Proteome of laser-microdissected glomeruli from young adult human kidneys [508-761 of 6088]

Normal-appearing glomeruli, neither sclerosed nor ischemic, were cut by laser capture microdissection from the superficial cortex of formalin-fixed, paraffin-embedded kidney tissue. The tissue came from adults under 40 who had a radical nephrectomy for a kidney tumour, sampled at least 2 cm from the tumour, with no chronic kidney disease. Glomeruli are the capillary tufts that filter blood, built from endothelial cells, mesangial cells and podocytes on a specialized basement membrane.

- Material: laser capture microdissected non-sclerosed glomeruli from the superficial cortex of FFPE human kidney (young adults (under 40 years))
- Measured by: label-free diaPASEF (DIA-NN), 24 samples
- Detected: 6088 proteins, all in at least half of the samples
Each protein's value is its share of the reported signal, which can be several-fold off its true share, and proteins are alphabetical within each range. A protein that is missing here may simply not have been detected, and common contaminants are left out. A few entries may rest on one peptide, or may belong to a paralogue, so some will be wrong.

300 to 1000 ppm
- ACO1 (Cytoplasmic aconitate hydratase)
- ACSM2B (Acyl-coenzyme A synthetase ACSM2B, mitochondrial)
- ANXA11 (Annexin A11)
- AP2B1 (AP-2 complex subunit beta)
- APRT (Adenine phosphoribosyltransferase)
- ATP5F1D (ATP synthase F(1) complex subunit delta, mitochondrial)
- ATP5PO (ATP synthase peripheral stalk subunit OSCP, mitochondrial)
- BST2 (Bone marrow stromal antigen 2)
- CALR (Calreticulin)
- CAPN1 (Calpain-1 catalytic subunit)
- CAPZA1 (F-actin-capping protein subunit alpha-1)
- CARHSP1 (Calcium-regulated heat-stable protein 1)
- CCT6A (T-complex protein 1 subunit zeta)
- CDC42 (Cell division control protein 42 homolog)
- CFH (Complement factor H)
- CNN3 (Calponin-3)
- COX6C (Cytochrome c oxidase subunit 6C)
- CR1 (Complement receptor type 1)
- CRYL1 (Lambda-crystallin homolog)
- CSRP2 (Cysteine and glycine-rich protein 2)
- CYCS (Cytochrome c)
- CYFIP1 (Cytoplasmic FMR1-interacting protein 1)
- DCTN2 (Dynactin subunit 2)
- DDN (Dendrin)
- DDOST (Dolichyl-diphosphooligosaccharide--protein glycosyltransferase 48 kDa subunit)
- DDX1 (ATP-dependent RNA helicase DDX1)
- DECR1 (2,4-dienoyl-CoA reductase [(3E)-enoyl-CoA-producing], mitochondrial)
- DHX9 (ATP-dependent RNA helicase A)
- DLAT (Dihydrolipoyllysine-residue acetyltransferase component of pyruvate dehydrogenase complex, mitochondrial)
- DPEP1 (Dipeptidase 1)
- ECHS1 (Enoyl-CoA hydratase, mitochondrial)
- EIF4B (Eukaryotic translation initiation factor 4B)
- EIF5A (Eukaryotic translation initiation factor 5A-1)
- ELANE (Neutrophil elastase)
- EPHX1 (Epoxide hydrolase 1)
- ETHE1 (Persulfide dioxygenase ETHE1, mitochondrial)
- FABP5 (Fatty acid-binding protein 5)
- GLOD4 (Glyoxalase domain-containing protein 4)
- GLRX (Glutaredoxin-1)
- GNA11 (Guanine nucleotide-binding protein subunit alpha-11)
- GSTA1 (Glutathione S-transferase A1)
- H1-5 (Histone H1.5)
- HADHA (Trifunctional enzyme subunit alpha, mitochondrial)
- HIBCH (3-hydroxyisobutyryl-CoA hydrolase, mitochondrial)
- HRG (Histidine-rich glycoprotein)
- IGKV2D-29 (Immunoglobulin kappa variable 2D-29)
- ISYNA1 (Inositol-3-phosphate synthase 1)
- ITIH5 (Inter-alpha-trypsin inhibitor heavy chain H5)
- JCHAIN (Immunoglobulin J chain)
- LAMP2 (Lysosome-associated membrane glycoprotein 2)
- LIN7C (Protein lin-7 homolog C)
- LPP (Lipoma-preferred partner)
- LUM (Lumican)
- NDRG2 (Protein NDRG2)
- NPHS1 (Nephrin)
- NPM1 (Nucleophosmin)
- NUTF2 (Nuclear transport factor 2)
- OXSR1 (Serine/threonine-protein kinase OSR1)
- P4HB (Protein disulfide-isomerase)
- PALLD (Palladin)
- PALS1 (Protein PALS1)
- PARD3B (Partitioning defective 3 homolog B)
- PCMT1 (Protein-L-isoaspartate(D-aspartate) O-methyltransferase)
- PDHA1 (Pyruvate dehydrogenase E1 component subunit alpha, somatic form, mitochondrial)
- PPA1 (Inorganic pyrophosphatase)
- PSMA4 (Proteasome subunit alpha type-4)
- PSMB1 (Proteasome subunit beta type-1)
- PTGES3 (Prostaglandin E synthase 3)
- PURA (Transcriptional activator protein Pur-alpha)
- PYGB (Glycogen phosphorylase, brain form)
- RAB6A (Ras-related protein Rab-6A)
- RACK1 (Small ribosomal subunit protein RACK1)
- RBMX (RNA-binding motif protein, X chromosome)
- RPL4 (Large ribosomal subunit protein uL4)
- RPLP2 (Large ribosomal subunit protein P2)
- RPS16 (Small ribosomal subunit protein uS9)
- RPS26 (Small ribosomal subunit protein eS26)
- RPS5 (Small ribosomal subunit protein uS7)
- RPS8 (Small ribosomal subunit protein eS8)
- SCARB2 (Lysosome membrane protein 2)
- SEPTIN11 (Septin-11)
- SEPTIN7 (Septin-7)
- SEPTIN9 (Septin-9)
- SERPINB9 (Serpin B9)
- SERPING1 (Plasma protease C1 inhibitor)
- SND1 (Staphylococcal nuclease domain-containing protein 1)
- SNX3 (Sorting nexin-3)
- SOD2 (Superoxide dismutase [Mn], mitochondrial)
- SORBS3 (Vinexin)
- SQOR (Sulfide:quinone oxidoreductase, mitochondrial)
- SRSF1 (Serine/arginine-rich splicing factor 1)
- SULT1A1 (Sulfotransferase 1A1)
- TGFB1I1 (Transforming growth factor beta-1-induced transcript 1 protein)
- TMEM109 (Voltage-gated monoatomic cation channel TMEM109)
- TMOD3 (Tropomodulin-3)
- TPD52L2 (Tumor protein D54)
- UQCRFS1 (Cytochrome b-c1 complex subunit Rieske, mitochondrial)
- VPS26A (Vacuolar protein sorting-associated protein 26A)
- XRCC6 (X-ray repair cross-complementing protein 6)
- YWHAQ (14-3-3 protein theta)

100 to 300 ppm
- ACADVL (Very long-chain specific acyl-CoA dehydrogenase, mitochondrial)
- ACOT1 (Acyl-coenzyme A thioesterase 1)
- ACTBL2 (Beta-actin-like protein 2)
- ACTR1A (Alpha-centractin)
- ADD3 (Gamma-adducin)
- AGT (Angiotensinogen)
- AIFM1 (Apoptosis-inducing factor 1, mitochondrial)
- AKR1C3 (Aldo-keto reductase family 1 member C3)
- AKR7A2 (Aflatoxin B1 aldehyde reductase member 2)
- ANP32A (Acidic leucine-rich nuclear phosphoprotein 32 family member A)
- AP2A1 (AP-2 complex subunit alpha-1)
- AP2M1 (AP-2 complex subunit mu)
- APEX1 (DNA repair nuclease/redox regulator APEX1)
- APOB (Apolipoprotein B-100)
- ATIC (Bifunctional purine biosynthesis protein ATIC)
- ATP5F1E (ATP synthase F(1) complex subunit epsilon, mitochondrial)
- ATP5PD (ATP synthase peripheral stalk subunit d, mitochondrial)
- ATP6V1B2 (V-type proton ATPase subunit B, brain isoform)
- AZU1 (Azurocidin)
- BDH2 (Dehydrogenase/reductase SDR family member 6)
- BLMH (Bleomycin hydrolase)
- BLVRA (Biliverdin reductase A)
- BST1 (ADP-ribosyl cyclase/cyclic ADP-ribose hydrolase 2)
- CAVIN2 (Caveolae-associated protein 2)
- CCT2 (T-complex protein 1 subunit beta)
- CCT4 (T-complex protein 1 subunit delta)
- CD47 (Leukocyte surface antigen CD47)
- CEACAM1 (Cell adhesion molecule CEACAM1)
- CKAP4 (Cytoskeleton-associated protein 4)
- CNN2 (Calponin-2)
- COPA (Coatomer subunit alpha)
- COPB2 (Coatomer subunit beta')
- CORO2B (Coronin-2B)
- CTNNA1 (Catenin alpha-1)
- CTNND1 (Catenin delta-1)
- CTSG (Cathepsin G)
- DAD1 (Dolichyl-diphosphooligosaccharide--protein glycosyltransferase subunit DAD1)
- DAG1 (Dystroglycan 1)
- DCXR (L-xylulose reductase)
- DDX3X (ATP-dependent RNA helicase DDX3X)
- DLD (Dihydrolipoyl dehydrogenase, mitochondrial)
- DYNLRB1 (Dynein light chain roadblock-type 1)
- ECH1 (Delta(3,5)-Delta(2,4)-dienoyl-CoA isomerase, mitochondrial)
- EHD1 (EH domain-containing protein 1)
- EML4 (Echinoderm microtubule-associated protein-like 4)
- ESYT1 (Extended synaptotagmin-1)
- EWSR1 (RNA-binding protein EWS)
- EXOC3L2 (Exocyst complex component 3-like protein 2)
- FAU (Ubiquitin-like FUBI-ribosomal protein eS30 fusion protein)
- FH (Fumarate hydratase, mitochondrial)
- FHL1 (Four and a half LIM domains protein 1)
- FHL3 (Four and a half LIM domains protein 3)
- FKBP2 (Peptidyl-prolyl cis-trans isomerase FKBP2)
- FLOT1 (Flotillin-1)
- FLOT2 (Flotillin-2)
- FTCD (Formimidoyltransferase-cyclodeaminase)
- FUBP1 (Far upstream element-binding protein 1)
- GIMAP4 (GTPase IMAP family member 4)
- GLS (Glutaminase kidney isoform, mitochondrial)
- GMFG (Glia maturation factor gamma)
- GNAS (Guanine nucleotide-binding protein G(s) subunit alpha isoforms short)
- GPD1L (Glycerol-3-phosphate dehydrogenase 1-like protein)
- GPNMB (Transmembrane glycoprotein NMB)
- HADH (Hydroxyacyl-coenzyme A dehydrogenase, mitochondrial)
- HBG1 (Hemoglobin subunit gamma-1)
- HDGF (Hepatoma-derived growth factor)
- HEBP1 (Heme-binding protein 1)
- HNRNPL (Heterogeneous nuclear ribonucleoprotein L)
- HSPA2 (Heat shock-related 70 kDa protein 2)
- ICAM1 (Intercellular adhesion molecule 1)
- IGHV6-1 (Immunoglobulin heavy variable 6-1)
- IGKV1-5 (Immunoglobulin kappa variable 1-5)
- IGKV3D-20 (Immunoglobulin kappa variable 3D-20)
- IGLV1-47 (Immunoglobulin lambda variable 1-47)
- IMPA1 (Inositol monophosphatase 1)
- KHSRP (Far upstream element-binding protein 2)
- LGALS3 (Galectin-3)
- LRG1 (Leucine-rich alpha-2-glycoprotein)
- MAPK3 (Mitogen-activated protein kinase 3)
- MAPRE1 (Microtubule-associated protein RP/EB family member 1)
- MPO (Myeloperoxidase)
- MTARC2 (Mitochondrial amidoxime reducing component 2)
- MTHFD1 (C-1-tetrahydrofolate synthase, cytoplasmic)
- MYO1D (Unconventional myosin-Id)
- NAGK (N-acetyl-D-glucosamine kinase)
- NAT8 (N-acetyltransferase 8)
- NDUFB4 (NADH dehydrogenase [ubiquinone] 1 beta subcomplex subunit 4)
- NDUFS1 (NADH-ubiquinone oxidoreductase 75 kDa subunit, mitochondrial)
- NDUFV2 (NADH dehydrogenase [ubiquinone] flavoprotein 2, mitochondrial)
- OLA1 (Obg-like ATPase 1)
- PABPC1 (Polyadenylate-binding protein 1)
- PAFAH1B1 (Platelet-activating factor acetylhydrolase IB subunit beta)
- PCYOX1 (Prenylcysteine oxidase 1)
- PFKL (ATP-dependent 6-phosphofructokinase, liver type)
- PGM1 (Phosphoglucomutase-1)
- PLPP3 (Phospholipid phosphatase 3)
- PPL (Periplakin)
- PPP1R12A (Protein phosphatase 1 regulatory subunit 12A)
- PPP2CB (Serine/threonine-protein phosphatase 2A catalytic subunit beta isoform)
- PRKACA (cAMP-dependent protein kinase catalytic subunit alpha)
- PSMA3 (Proteasome subunit alpha type-3)
- PSMA5 (Proteasome subunit alpha type-5)
- PSMA7 (Proteasome subunit alpha type-7)
- PSMB2 (Proteasome subunit beta type-2)
- PSMB4 (Proteasome subunit beta type-4)
- PSMC1 (26S proteasome regulatory subunit 4)
- RAB11FIP1 (Rab11 family-interacting protein 1)
- RBP4 (Retinol-binding protein 4)
- RPL10 (Large ribosomal subunit protein uL16)
- RPL11 (Large ribosomal subunit protein uL5)
- RPL19 (Large ribosomal subunit protein eL19)
- RPL23 (Large ribosomal subunit protein uL14)
- RPL26 (Large ribosomal subunit protein uL24)
- RPL27 (Large ribosomal subunit protein eL27)
- RPL29 (Large ribosomal subunit protein eL29)
- RPL3 (Large ribosomal subunit protein uL3)
- RPL35 (Large ribosomal subunit protein uL29)
- RPL7A (Large ribosomal subunit protein eL8)
- RPLP0 (Large ribosomal subunit protein uL10)
- RPN1 (Dolichyl-diphosphooligosaccharide--protein glycosyltransferase subunit 1)
- RPS11 (Small ribosomal subunit protein uS17)
- RPS19 (Small ribosomal subunit protein eS19)
- RPS20 (Small ribosomal subunit protein uS10)
- RTCB (RNA-splicing ligase RtcB homolog)
- SERPINB1 (Leukocyte elastase inhibitor)
- SERPINH1 (Serpin H1)
- SET (Protein SET)
- SIPA1 (Signal-induced proliferation-associated protein 1)
- SLC25A4 (ADP/ATP translocase 1)
- SNRPD2 (Small nuclear ribonucleoprotein Sm D2)
- SNX12 (Sorting nexin-12)
- SORBS2 (Sorbin and SH3 domain-containing protein 2)
- SRSF7 (Serine/arginine-rich splicing factor 7)
- SSBP1 (Single-stranded DNA-binding protein, mitochondrial)
- ST13 (Hsc70-interacting protein)
- SUCLG2 (Succinate--CoA ligase [GDP-forming] subunit beta, mitochondrial)
- TCP1 (T-complex protein 1 subunit alpha)
- THY1 (Thy-1 membrane glycoprotein)
- TINAG (Tubulointerstitial nephritis antigen)
- TKFC (Triokinase/FMN cyclase)
- TNC (Tenascin)
- TOM1L2 (TOM1-like protein 2)
- TPP1 (Tripeptidyl-peptidase 1)
- TRIM28 (Transcription intermediary factor 1-beta)
- TTN (Titin)
- TUBB6 (Tubulin beta-6 chain)
- TXNL1 (Thioredoxin-like protein 1)
- TXNRD1 (Thioredoxin reductase 1, cytoplasmic)
- UGP2 (UTP--glucose-1-phosphate uridylyltransferase)
- UGT2B7 (UDP-glucuronosyltransferase 2B7)
- VAMP2 (Vesicle-associated membrane protein 2)
- WASF2 (Actin-binding protein WASF2)
- XRCC5 (X-ray repair cross-complementing protein 5)
- YWHAH (14-3-3 protein eta)